== TGGT1_290950 Clathrin heavy chain, Toxoplasma gondii ==

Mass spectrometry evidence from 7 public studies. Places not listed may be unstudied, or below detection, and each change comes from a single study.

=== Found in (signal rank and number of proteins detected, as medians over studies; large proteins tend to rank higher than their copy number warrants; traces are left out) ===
* tachyzoites: no. 88 of 4400 (3 studies, 21 to 130)
* cultured cells: no. 120 of 2600 (1 study)

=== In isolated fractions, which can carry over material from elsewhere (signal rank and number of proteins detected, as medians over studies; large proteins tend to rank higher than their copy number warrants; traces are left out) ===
* tachyzoites, cytoskeleton: no. 25 of 980 (1 study)
* tachyzoites, secreted proteins: no. 110 of 610 (1 study)
* tachyzoites, exosomes: no. 82 of 320 (1 study)

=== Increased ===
* Toxoplasma gondii infection vs uninfected, in cultured human cells: quantified only in infected (n=6)